# SAG101 – Senescence-associated carboxylesterase 101, Arabidopsis thaliana [Q4F883]

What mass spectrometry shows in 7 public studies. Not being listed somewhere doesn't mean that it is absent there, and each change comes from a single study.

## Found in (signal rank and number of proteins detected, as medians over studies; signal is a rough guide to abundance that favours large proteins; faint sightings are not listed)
whole plant | rank 6800 of 10000 (1 study)

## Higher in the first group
leaves of mature rosette of Arabidopsis thaliana; ciaf1-1 mutant vs wild type Col-0: 1.4x (n=2)
leaves of 28-day-old Arabidopsis thaliana plants; pNHP1 line vs wild type: 1.9x (n=3)
leaves of 28-day-old Arabidopsis thaliana plants; pNHP2 line vs wild type: 2.2x (n=3)
12-day-old Arabidopsis thaliana seedlings; snap33-1 mutant vs wild type: 3.9x (n=3)
Arabidopsis thaliana Col-0 plants; nitrogen starvation vs control with nitrogen: 1.9x (n=4)
Arabidopsis thaliana plants; nitrogen starvation vs control with nitrogen, in atg5 knockout: 1.8x (n=4)
Arabidopsis thaliana plants; nitrogen starvation vs control with nitrogen, in atg7 knockout: 2.1x (n=4)
Arabidopsis thaliana plants; nitrogen starvation vs control with nitrogen, in atg8 nine-gene mutant: 5.6x (n=4)

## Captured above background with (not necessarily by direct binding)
anti-GFP pull-downs from nuclei-enriched leaf fractions of Arabidopsis thaliana plants infiltrated with Pseudomonas syringae pv. tomato DC3000 avrRps4; EDS1-YFP pull-down vs TRB1-GFP pull-down: 100x (n=4)
GFP-trap pull-downs from rosette leaves of Arabidopsis thaliana 6 h after Pf0-1 avrRps4 infiltration; SAG101-YFP pull-down vs YFP alone: 400x (n=4)